## p115 General vesicular transport factor p115, Drosophila melanogaster [Q9W3N6]

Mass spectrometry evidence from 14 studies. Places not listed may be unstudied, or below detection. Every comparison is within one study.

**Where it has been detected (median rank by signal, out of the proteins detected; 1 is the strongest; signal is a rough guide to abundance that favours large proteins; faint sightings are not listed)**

  prepupa; rank 680 of 6900 (1 study)
  S2R+ cells; rank 1200 of 4200 (1 study)
  male accessory gland; rank 790 of 1500 (1 study)
  midgut; rank 1000 of 2400 (1 study)
  preblastoderm embryo extract; rank 1100 of 2500 (1 study)
  larva; rank 1700 of 5100 (2 studies, 830 to 2700)
  head; rank 2400 of 4600 (4 studies, 700 to 3600)
  testis; rank 2700 of 5700 (1 study)

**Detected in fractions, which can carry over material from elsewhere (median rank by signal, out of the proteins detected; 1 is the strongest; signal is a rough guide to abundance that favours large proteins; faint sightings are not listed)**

  S2 cells, lipid droplets; rank 680 of 4100 (1 study)

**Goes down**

  heterozygous dilp1 mutation vs mtDNA mutator alone [whole third instar Drosophila melanogaster larvae]: 1.6x (n=4)

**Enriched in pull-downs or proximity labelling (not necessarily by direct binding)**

  active TurboID-Rab2 Q65L vs inactive TurboID-Rab2 S20N [streptavidin pull-downs of biotinylated proteins from flies with pan-neuronal expression of TurboID-Rab2]: 7.9x (n=4)
  MIM-Emerald pull-down vs yw control pull-down [anti-GFP pull-downs from salivary glands of third instar Drosophila melanogaster larvae]: 3.6x (n=4)